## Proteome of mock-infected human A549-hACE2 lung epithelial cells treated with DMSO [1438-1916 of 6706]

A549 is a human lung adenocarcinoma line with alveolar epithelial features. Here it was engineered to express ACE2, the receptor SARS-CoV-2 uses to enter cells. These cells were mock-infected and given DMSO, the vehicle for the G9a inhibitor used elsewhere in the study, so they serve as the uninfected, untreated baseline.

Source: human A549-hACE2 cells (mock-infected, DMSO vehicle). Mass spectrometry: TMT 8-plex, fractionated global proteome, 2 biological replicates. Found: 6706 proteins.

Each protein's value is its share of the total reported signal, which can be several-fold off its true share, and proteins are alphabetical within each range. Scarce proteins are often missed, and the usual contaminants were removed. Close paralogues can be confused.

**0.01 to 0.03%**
Acetoacetyl-CoA synthetase (AACS); ATP-binding cassette sub-family C member 3 (ABCC3); Palmitoyl-protein thioesterase ABHD10, mitochondrial (ABHD10); Actin-binding LIM protein 1 (ABLIM1); Complex I assembly factor ACAD9, mitochondrial (ACAD9); Cytosolic acyl coenzyme A thioester hydrolase (ACOT7); Long-chain-fatty-acid--CoA ligase 1 (ACSL1); Acetyl-coenzyme A synthetase, cytoplasmic (ACSS2); Actin-like protein 6A (ACTL6A); Alpha-centractin (ACTR1A); Alpha-adducin (ADD1); Activity-dependent neuroprotector homeobox protein (ADNP); Arf-GAP domain and FG repeat-containing protein 1 (AGFG1); AH receptor-interacting protein (AIP); Aldehyde dehydrogenase X, mitochondrial (ALDH1B1); Delta-1-pyrroline-5-carboxylate dehydrogenase, mitochondrial (ALDH4A1); Succinate-semialdehyde dehydrogenase, mitochondrial (ALDH5A1); Ankyrin repeat and LEM domain-containing protein 2 (ANKLE2); Acidic leucine-rich nuclear phosphoprotein 32 family member E (ANP32E); Annexin A13 (ANXA13); DCC-interacting protein 13-beta (APPL2); RNA helicase aquarius (AQR).
ADP-ribosylation factor 5 (ARF5); ADP-ribosylation factor GTPase-activating protein 2 (ARFGAP2); ADP-ribosylation factor GTPase-activating protein 3 (ARFGAP3); Brefeldin A-inhibited guanine nucleotide-exchange protein 2 (ARFGEF2); Arfaptin-1 (ARFIP1); Rho GTPase-activating protein 35 (ARHGAP35); E3 ubiquitin-protein ligase ARIH1 (ARIH1); ADP-ribosylation factor-like protein 8B (ARL8B); Damage-control phosphatase ARMT1 (ARMT1); Actin-related protein 2/3 complex subunit 3 (ARPC3); Set1/Ash2 histone methyltransferase complex subunit ASH2 (ASH2L); Ubiquitin-like modifier-activating enzyme ATG7 (ATG7); Atlastin-2 (ATL2); Sodium/potassium-transporting ATPase subunit beta-1 (ATP1B1); Sodium/potassium-transporting ATPase subunit beta-3 (ATP1B3); V-type proton ATPase subunit d 1 (ATP6V0D1); V-type proton ATPase subunit E 1 (ATP6V1E1); V-type proton ATPase subunit H (ATP6V1H); Ataxin-2 (ATXN2); Branched-chain-amino-acid aminotransferase, mitochondrial (BCAT2); Ribosome biogenesis protein BMS1 homolog (BMS1); 3'(2'),5'-bisphosphate nucleotidase 1 (BPNT1).
Nucleosome-remodeling factor subunit BPTF (BPTF); Basigin (BSG); Calcium/calmodulin-dependent protein kinase type 1D (CAMK1D); Adenylyl cyclase-associated protein 2 (CAP2); Peripheral plasma membrane protein CASK (CASK); Caspase-7 (CASP7); Coiled-coil and C2 domain-containing protein 1A (CC2D1A); Coiled-coil domain-containing protein 43 (CCDC43); PAT complex subunit CCDC47 (CCDC47); CCN family member 1 (CCN1); CD59 glycoprotein (CD59); CD9 antigen (CD9); Cell division cycle protein 27 homolog (CDC27); Cell surface hyaluronidase CEMIP2 (CEMIP2); Centrin-2 (CETN2); Calcium homeostasis endoplasmic reticulum protein (CHERP); Charged multivesicular body protein 4A (CHMP4A); Calcineurin B homologous protein 1 (CHP1); Cold-inducible RNA-binding protein (CIRBP); CDGSH iron-sulfur domain-containing protein 2 (CISD2); Creatine kinase U-type, mitochondrial (CKMT1A); Calmin (CLMN).
Mitochondrial disaggregase (CLPB); Clathrin light chain A (CLTA); Clathrin light chain B (CLTB); UMP-CMP kinase (CMPK1); CCHC-type zinc finger nucleic acid binding protein (CNBP); Calponin-3 (CNN3); Conserved oligomeric Golgi complex subunit 7 (COG7); Polycomb complex protein BMI-1 (COMMD3-BMI1); Coatomer subunit gamma-2 (COPG2); COP9 signalosome complex subunit 3 (COPS3); COP9 signalosome complex subunit 5 (COPS5); COP9 signalosome complex subunit 6 (COPS6); Coatomer subunit zeta-1 (COPZ1); Atypical kinase COQ8B, mitochondrial (COQ8B); Cytochrome c oxidase subunit 6C (COX6C); Copine-1 (CPNE1); Oxygen-dependent coproporphyrinogen-III oxidase, mitochondrial (CPOX); Cleavage and polyadenylation specificity factor subunit 3 (CPSF3); Cleavage and polyadenylation specificity factor subunit 6 (CPSF6); Cleavage and polyadenylation specificity factor subunit 7 (CPSF7); Carnitine O-palmitoyltransferase 2, mitochondrial (CPT2); Crooked neck-like protein 1 (CRNKL1).
Casein kinase II subunit alpha (CSNK2A1/CSNK2A3); Cleavage stimulation factor subunit 1 (CSTF1); Cleavage stimulation factor subunit 3 (CSTF3); C-terminal-binding protein 2 (CTBP2); Cystathionine gamma-lyase (CTH); RNA polymerase-associated protein CTR9 homolog (CTR9); Cathepsin B (CTSB); Procathepsin L (CTSL); Cullin-4A (CUL4A); CWF19-like protein 1 (CWF19L1); Cytochrome c1, heme protein, mitochondrial (CYC1); 1,25-dihydroxyvitamin D(3) 24-hydroxylase, mitochondrial (CYP24A1); DAZ-associated protein 1 (DAZAP1); Drebrin-like protein (DBNL); dCTP pyrophosphatase 1 (DCTPP1); DCN1-like protein 1 (DCUN1D1); D-dopachrome decarboxylase (DDT/DDTL); ATP-dependent RNA helicase DDX39A (DDX39A); ATP-dependent RNA helicase DDX50 (DDX50); Probable ATP-dependent RNA helicase DDX56 (DDX56); Deoxyribose-phosphate aldolase (DERA); Dehydrogenase/reductase SDR family member 7 (DHRS7).
Putative ATP-dependent RNA helicase DHX57 (DHX57); ATP-dependent RNA helicase DHX8 (DHX8); Disco-interacting protein 2 homolog B (DIP2B); DnaJ homolog subfamily C member 2 (DNAJC2); DnaJ homolog subfamily C member 8 (DNAJC8); Dynamin-2 (DNM2); Deoxynucleotidyltransferase terminal-interacting protein 2 (DNTTIP2); Developmentally-regulated GTP-binding protein 1 (DRG1); Deoxyuridine 5'-triphosphate nucleotidohydrolase, mitochondrial (DUT); Nondiscriminating glutamyl-tRNA synthetase EARS2, mitochondrial (EARS2); Enoyl-CoA delta isomerase 2 (ECI2); Eukaryotic translation elongation factor 1 epsilon-1 (EEF1E1); Egl nine homolog 1 (EGLN1); EH domain-containing protein 4 (EHD4); Eukaryotic translation initiation factor 1 (EIF1); Translation initiation factor eIF2B subunit alpha (EIF2B1); Eukaryotic translation initiation factor 3 subunit K (EIF3K); Eukaryotic translation initiation factor 4E (EIF4E); Eukaryotic translation initiation factor 6 (EIF6); Zinc phosphodiesterase ELAC protein 2 (ELAC2); Engulfment and cell motility protein 2 (ELMO2); Elongator complex protein 1 (ELP1).
Emerin (EMD); Beta-enolase (ENO3); Epidermal growth factor receptor substrate 15 (EPS15); Endoplasmic reticulum aminopeptidase 1 (ERAP1); Erbin (ERBIN); Endoplasmic reticulum-Golgi intermediate compartment protein 1 (ERGIC1); Endoplasmic reticulum metallopeptidase 1 (ERMP1); Endoplasmic reticulum resident protein 44 (ERP44); Exocyst complex component 1 (EXOC1); Exocyst complex component 6 (EXOC6); Exocyst complex component 7 (EXOC7); Exocyst complex component 8 (EXOC8); Acyl-CoA (8-3)-desaturase (FADS1); Protein FAM107B (FAM107B); Protein FAM162A (FAM162A); Protein FAM50A (FAM50A); Protein FAM83H (FAM83H); Protein FAM98B (FAM98B); Four and a half LIM domains protein 2 (FHL2); Filamin-A-interacting protein 1 (FILIP1); FK506-binding protein 15 (FKBP15); Formin-like protein 1 (FMNL1).
Formin-binding protein 1 (FNBP1); Fibronectin type-III domain-containing protein 3A (FNDC3A); Fibronectin type III domain-containing protein 3B (FNDC3B); Focadhesin (FOCAD); RNA-binding protein FXR2 (FXR2); Ras GTPase-activating protein-binding protein 2 (G3BP2); Lysosomal alpha-glucosidase (GAA); UDP-glucose 4-epimerase (GALE); Galactokinase (GALK1); Galactose mutarotase (GALM); GTPase-activating protein and VPS9 domain-containing protein 1 (GAPVD1); GRIP and coiled-coil domain-containing protein 2 (GCC2); Gamma-glutamylcyclotransferase (GGCT); Glutathione hydrolase 1 proenzyme (GGT1/GGT3P/GGT2P); GRB10-interacting GYF protein 2 (GIGYF2); ARF GTPase-activating protein GIT1 (GIT1); Glycine dehydrogenase (decarboxylating), mitochondrial (GLDC); Lactoylglutathione lyase (GLO1); Mannose-1-phosphate guanylyltransferase catalytic subunit beta (GMPPB); Guanine nucleotide-binding protein subunit alpha-11 (GNA11); Guanine nucleotide-binding protein subunit alpha-13 (GNA13); Bifunctional UDP-N-acetylglucosamine 2-epimerase/N-acetylmannosamine kinase (GNE).
Nucleolar GTP-binding protein 2 (GNL2); Dihydroxyacetone phosphate acyltransferase (GNPAT); Glucosamine-6-phosphate deaminase 1 (GNPDA1); N-acetylglucosamine-6-sulfatase (GNS); Golgin subfamily A member 5 (GOLGA5); Golgi phosphoprotein 3 (GOLPH3); Glycerol-3-phosphate dehydrogenase 1-like protein (GPD1L); G-patch domain and KOW motifs-containing protein (GPKOW); COP9 signalosome complex subunit 1 (GPS1); Growth factor receptor-bound protein 2 (GRB2); GRIP1-associated protein 1 (GRIPAP1); Progranulin (GRN); G-rich sequence factor 1 (GRSF1); Glutamate-rich WD repeat-containing protein 1 (GRWD1); Glutathione S-transferase kappa 1 (GSTK1); General transcription factor IIF subunit 2 (GTF2F2); General transcription factor 3C polypeptide 4 (GTF3C4); Glycogen [starch] synthase, muscle (GYS1); Very-long-chain (3R)-3-hydroxyacyl-CoA dehydratase 3 (HACD3); Hydroxyacyl-coenzyme A dehydrogenase, mitochondrial (HADH); HBS1-like protein (HBS1L); Haloacid dehalogenase-like hydrolase domain-containing 5 (HDHD5).
Lymphoid-specific helicase (HELLS); 3-hydroxyisobutyryl-CoA hydrolase, mitochondrial (HIBCH); Adenosine 5'-monophosphoramidase HINT1 (HINT1); Heme oxygenase 2 (HMOX2); Hippocalcin-like protein 1 (HPCAL1); Immunoglobulin-binding protein 1 (IGBP1); Scaffold protein ILK (ILK); Phosphatidylinositol 3,4,5-trisphosphate 5-phosphatase 2 (INPPL1); Integrin alpha-6 (ITGA6); Jupiter microtubule associated homolog 2 (JPT2); Kinesin-like protein KIF13A (KIF13A); Kinesin-like protein KIF1B (KIF1B); KIF-binding protein (KIFBP); Serine beta-lactamase-like protein LACTB, mitochondrial (LACTB); Glutathione S-transferase LANCL1 (LANCL1); La-related protein 4 (LARP4); La-related protein 4B (LARP4B); La-related protein 7 (LARP7); Leucine--tRNA ligase, mitochondrial (LARS2); Inner nuclear membrane protein Man1 (LEMD3); LIM and senescent cell antigen-like-containing domain protein 1 (LIMS1); Leucine-rich repeat-containing protein 40 (LRRC40).
Protein LSM14 homolog A (LSM14A); Putative RNA-binding protein Luc7-like 2 (LUC7L2); Acyl-protein thioesterase 1 (LYPLA1); Core histone macro-H2A.2 (MACROH2A2); Mucosa-associated lymphoid tissue lymphoma translocation protein 1 (MALT1); Dual specificity mitogen-activated protein kinase kinase 1 (MAP2K1); Dual specificity mitogen-activated protein kinase kinase 2 (MAP2K2); Methionine adenosyltransferase 2 subunit beta (MAT2B); Mitochondrial antiviral-signaling protein (MAVS); Malignant T-cell-amplified sequence 1 (MCTS1/MCTS2); Calcium uniporter protein, mitochondrial (MCU); Midasin (MDN1); Methionine aminopeptidase 1 (METAP1); N(6)-adenosine-methyltransferase catalytic subunit METTL3 (METTL3); Microsomal glutathione S-transferase 1 (MGST1); Melanoma inhibitory activity protein 2 (MIA2); Mitochondrial intermediate peptidase (MIPEP); MMS19 nucleotide excision repair protein homolog (MMS19); 3-mercaptopyruvate sulfurtransferase (MPST); C-type mannose receptor 2 (MRC2); Large ribosomal subunit protein uL1m (MRPL1); Large ribosomal subunit protein uL15m (MRPL15).
Large ribosomal subunit protein bL19m (MRPL19); Large ribosomal subunit protein uL24m (MRPL24); Large ribosomal subunit protein mL39 (MRPL39); Small ribosomal subunit protein mS31 (MRPS31); Small ribosomal subunit protein uS5m (MRPS5); Mitochondrial carrier homolog 2 (MTCH2); Bifunctional methylenetetrahydrofolate dehydrogenase/cyclohydrolase, mitochondrial (MTHFD2); Diphosphomevalonate decarboxylase (MVD); MYG1 exonuclease (MYG1); Myosin-14 (MYH14); Unconventional myosin-X (MYO10); Unconventional myosin-XVB (MYO15B); N-alpha-acetyltransferase 10 (NAA10); NEDD8-activating enzyme E1 regulatory subunit (NAE1); Protein NDRG1 (NDRG1); Cytochrome c oxidase subunit NDUFA4 (NDUFA4); NADH dehydrogenase [ubiquinone] 1 beta subcomplex subunit 10 (NDUFB10); NADH dehydrogenase [ubiquinone] iron-sulfur protein 8, mitochondrial (NDUFS8); NADH dehydrogenase [ubiquinone] flavoprotein 2, mitochondrial (NDUFV2); E3 ubiquitin-protein ligase NEDD4-like (NEDD4L); Serine/threonine-protein kinase Nek9 (NEK9); Na(+)/H(+) exchange regulatory cofactor NHE-RF1 (NHERF1).
NHL repeat-containing protein 2 (NHLRC2); NIF3-like protein 1 (NIF3L1); MKI67 FHA domain-interacting nucleolar phosphoprotein (NIFK); Protein NipSnap homolog 2 (NIPSNAP2); Nucleolar complex protein 3 homolog (NOC3L); Nucleolar protein 11 (NOL11); Nucleolar protein 6 (NOL6); Nucleolar protein 14 (NOP14); Cytosolic 5'-nucleotidase 3A (NT5C3A); 5'-nucleotidase domain-containing protein 1 (NT5DC1); FMR1-interacting protein NUFIP2 (NUFIP2); Nuclear pore complex protein Nup160 (NUP160); Nucleoporin NUP188 (NUP188); Nucleoporin p54 (NUP54); OCIA domain-containing protein 1 (OCIAD1); Inositol polyphosphate 5-phosphatase OCRL (OCRL); Mitochondrial inner membrane protein OXA1L (OXA1L); Serine/threonine-protein kinase OSR1 (OXSR1); Prolyl 4-hydroxylase subunit alpha-2 (P4HA2); RNA polymerase II-associated factor 1 homolog (PAF1); Platelet-activating factor acetylhydrolase IB subunit alpha1 (PAFAH1B3); Serine/threonine-protein kinase PAK 4 (PAK4).
Bifunctional 3'-phosphoadenosine 5'-phosphosulfate synthase 1 (PAPSS1); Partitioning defective 3 homolog (PARD3); Protein mono-ADP-ribosyltransferase PARP14 (PARP14); Protein PAT1 homolog 1 (PATL1); Lymphokine-activated killer T-cell-originated protein kinase (PBK); Propionyl-CoA carboxylase alpha chain, mitochondrial (PCCA); Protein-L-isoaspartate(D-aspartate) O-methyltransferase (PCMT1); Programmed cell death protein 5 (PDCD5); 3',5'-cyclic-AMP phosphodiesterase 4D (PDE4D); PDZ domain-containing protein 8 (PDZD8); HCG2044781 (PEDS1-UBE2V1); Prefoldin subunit 6 (PFDN6); 6-phosphofructo-2-kinase/fructose-2,6-bisphosphatase 3 (PFKFB3); ATP-dependent 6-phosphofructokinase, liver type (PFKL); Profilin (PFN2); Glycerol-3-phosphate phosphatase (PGP); Membrane-associated progesterone receptor component 2 (PGRMC2); PHD finger protein 6 (PHF6); PH-interacting protein (PHIP); Pleckstrin homology-like domain family B member 2 (PHLDB2); Phosphatidylinositol 4-kinase alpha (PI4KA); Peptidyl-prolyl cis-trans isomerase NIMA-interacting 4 (PIN4).
Phosphatidylinositol transfer protein alpha isoform (PITPNA); Phosphatidylinositol transfer protein beta isoform (PITPNB); Serine/threonine-protein kinase N2 (PKN2); Plakophilin-3 (PKP3); 5'-3' exonuclease PLD3 (PLD3); Pyridoxal phosphate homeostasis protein (PLPBP); Pleiotropic regulator 1 (PLRG1); Mitochondrial-processing peptidase subunit alpha (PMPCA); Mitochondrial-processing peptidase subunit beta (PMPCB); Phosphomevalonate kinase (PMVK); Bifunctional polynucleotide phosphatase/kinase (PNKP); Patatin-like phospholipase domain-containing protein 6 (PNPLA6); Polymerase delta-interacting protein 3 (POLDIP3); Ribonucleases P/MRP protein subunit POP1 (POP1); Phosphopantothenate--cysteine ligase (PPCS); Peptidyl-prolyl cis-trans isomerase E (PPIE); Peptidyl-prolyl cis-trans isomerase F, mitochondrial (PPIF); Inositol hexakisphosphate and diphosphoinositol-pentakisphosphate kinase 2 (PPIP5K2); Neurabin-2 (PPP1R9B); DNA primase small subunit (PRIM1); 5'-AMP-activated protein kinase catalytic subunit alpha-1 (PRKAA1); cAMP-dependent protein kinase type II-alpha regulatory subunit (PRKAR2A).
Protein kinase C alpha type (PRKCA); Interferon-inducible double-stranded RNA-dependent protein kinase activator A (PRKRA); Protein arginine N-methyltransferase 3 (PRMT3); U4/U6 small nuclear ribonucleoprotein Prp31 (PRPF31); U4/U6 small nuclear ribonucleoprotein Prp4 (PRPF4); Phosphoribosyl pyrophosphate synthase-associated protein 1 (PRPSAP1); Protein PRRC1 (PRRC1); Serine protease 23 (PRSS23); Proteasome subunit beta type-2 (PSMB2); Proteasome subunit beta type-4 (PSMB4); Proteasome subunit beta type-7 (PSMB7); 26S proteasome non-ATPase regulatory subunit 10 (PSMD10); 26S proteasome non-ATPase regulatory subunit 5 (PSMD5); 26S proteasome non-ATPase regulatory subunit 9 (PSMD9); Phosphoserine phosphatase (PSPH); Pentatricopeptide repeat-containing protein 1, mitochondrial (PTCD1); Prostaglandin E synthase 2 (PTGES2); Prostaglandin F2 receptor negative regulator (PTGFRN); Focal adhesion kinase 1 (PTK2); Tyrosine-protein phosphatase non-receptor type 23 (PTPN23); Receptor-type tyrosine-protein phosphatase eta (PTPRJ); Putative peptidyl-tRNA hydrolase PTRHD1 (PTRHD1).
Pseudouridylate synthase 7 homolog (PUS7); Ras-related protein Rab-34 (RAB34); Rab GTPase-activating protein 1 (RABGAP1); Geranylgeranyl transferase type-2 subunit alpha (RABGGTA); Rab-like protein 6 (RABL6); Double-strand-break repair protein rad21 homolog (RAD21); mRNA export factor RAE1 (RAE1); Rap1 GTPase-GDP dissociation stimulator 1 (RAP1GDS1); RB1-inducible coiled-coil protein 1 (RB1CC1); Histone-binding protein RBBP7 (RBBP7); RNA-binding protein 10 (RBM10); RNA-binding protein 12 (RBM12); RNA-binding protein 12B (RBM12B); RNA-binding protein 27 (RBM27); RELA protein (RELA); All-trans-retinol 13,14-reductase (RETSAT); Large ribosomal subunit protein eL19 (RPL19); Large ribosomal subunit protein eL27 (RPL27); Large ribosomal subunit protein uL15 (RPL27A); Large ribosomal subunit protein eL30 (RPL30); Large ribosomal subunit protein eL31 (RPL31); Large ribosomal subunit protein eL36 (RPL36).
Large ribosomal subunit protein P1 (RPLP1); RPS10; Small ribosomal subunit protein uS10 (RPS20); Small ribosomal subunit protein eS21 (RPS21); Small ribosomal subunit protein eS26 (RPS26/RPS26P11); Small ribosomal subunit protein eS27 (RPS27); Small ribosomal subunit protein eS28 (RPS28); Ribonucleoside-diphosphate reductase subunit M2 (RRM2); Ribosome biogenesis regulatory protein homolog (RRS1); Ras suppressor protein 1 (RSU1); RWD domain-containing protein 1 (RWDD1); Scaffold attachment factor B2 (SAFB2); Protein strawberry notch homolog 1 (SBNO1); Lysosome membrane protein 2 (SCARB2); N-terminal kinase-like protein (SCYL1); 45 kDa calcium-binding protein (SDF4); Succinate dehydrogenase [ubiquinone] iron-sulfur subunit, mitochondrial (SDHB); Protein SEC13 homolog (SEC13); Septin-10 (SEPTIN10); Splicing factor 1 (SF1); Splicing factor 3A subunit 3 (SF3A3); Splicing factor 3B subunit 6 (SF3B6).
Endophilin-A2 (SH3GL1); SH3 and PX domain-containing protein 2B (SH3PXD2B); Paired amphipathic helix protein Sin3a (SIN3A); Signal-induced proliferation-associated 1-like protein 3 (SIPA1L3); Superkiller complex protein 8 (SKIC8); Tricarboxylate transport protein, mitochondrial (SLC25A1); Long-chain fatty acid transport protein 4 (SLC27A4); SRA stem-loop-interacting RNA-binding protein, mitochondrial (SLIRP); SWI/SNF complex subunit SMARCC1 (SMARCC1); Serine/threonine-protein kinase SMG1 (SMG1); Spermine synthase (SMS); WD40 repeat-containing protein SMU1 (SMU1); U5 small nuclear ribonucleoprotein 40 kDa protein (SNRNP40); Small nuclear ribonucleoprotein-associated proteins B and B' (SNRPB/SNRPN); Beta-2-syntrophin (SNTB2); Sorbitol dehydrogenase (SORD); Serine palmitoyltransferase 1 (SPTLC1); Squalene monooxygenase (SQLE); Spermidine synthase (SRM); Serine/arginine-rich splicing factor 5 (SRSF5); Translocon-associated protein subunit alpha (SSR1); Serine/threonine-protein kinase 24 (STK24).
Spermatid perinuclear RNA-binding protein (STRBP); Striatin (STRN); E3 ubiquitin-protein ligase CHIP (STUB1); Syntaxin-binding protein 2 (STXBP2); Syntaxin-binding protein 3 (STXBP3); Protein SGT1 homolog (SUGT1); Sulfotransferase 2B1 (SULT2B1); ATP-dependent RNA helicase SUPV3L1, mitochondrial (SUPV3L1); Synaptopodin (SYNPO); Synergin gamma (SYNRG); Deoxyribonuclease TATDN1 (TATDN1); TBC1 domain family member 15 (TBC1D15); TBC1 domain family member 2A (TBC1D2); TBC1 domain family member 9B (TBC1D9B); F-box-like/WD repeat-containing protein TBL1XR1 (TBL1XR1); FAST kinase domain-containing protein 4 (TBRG4); Tissue factor pathway inhibitor 2 (TFPI2); tRNA (32-2'-O)-methyltransferase regulator THADA (THADA); THO complex subunit 1 (THOC1); THUMP domain-containing protein 1 (THUMPD1); Mitochondrial import inner membrane translocase subunit TIM44 (TIMM44); Mitochondrial import inner membrane translocase subunit TIM50 (TIMM50).
Transmembrane 9 superfamily member 2 (TM9SF2); Transmembrane emp24 domain-containing protein 2 (TMED2); Transmembrane emp24 domain-containing protein 7 (TMED7); TATA element modulatory factor (TMF1); Protein disulfide-isomerase TMX3 (TMX3); Tumor necrosis factor alpha-induced protein 2 (TNFAIP2); Tensin-4 (TNS4); Tumor protein D52 (TPD52); Tripartite motif-containing protein 16 (TRIM16); E3 ubiquitin-protein ligase TRIP12 (TRIP12); CCA tRNA nucleotidyltransferase 1, mitochondrial (TRNT1); Elongation factor Ts, mitochondrial (TSFM); Thiosulfate sulfurtransferase (TST); Thioredoxin domain-containing protein 17 (TXNDC17); NEDD8-activating enzyme E1 catalytic subunit (UBA3); Ubiquitin-like modifier-activating enzyme 5 (UBA5); SUMO-conjugating enzyme UBC9 (UBE2I); Ubiquitin-conjugating enzyme E2 K (UBE2K); Ubiquitin-conjugating enzyme E2 Z (UBE2Z); Ubiquilin-1 (UBQLN1); Ubiquitin recognition factor in ER-associated degradation protein 1 (UFD1); U3 small nucleolar RNA-associated protein 6 homolog (UTP6).
Protein VAC14 homolog (VAC14); Vesicle-associated membrane protein 7 (VAMP7); Prefoldin subunit 3 (VBP1); Vacuolar protein sorting-associated protein 29 (VPS29); Vacuolar protein sorting-associated protein VTA1 homolog (VTA1); von Willebrand factor A domain-containing protein 8 (VWA8); WW domain-binding protein 11 (WBP11); pre-mRNA 3' end processing protein WDR33 (WDR33); X-ray repair cross complementing 1 (XRCC1); Y-box-binding protein 1 (YBX1); Y-box-binding protein 3 (YBX3); Synaptobrevin homolog YKT6 (YKT6); ATP-dependent zinc metalloprotease YME1L1 (YME1L1); YTH domain-containing family protein 3 (YTHDF3); Zinc finger CCCH domain-containing protein 14 (ZC3H14); Zinc finger CCCH domain-containing protein 18 (ZC3H18); Zyxin (ZYX).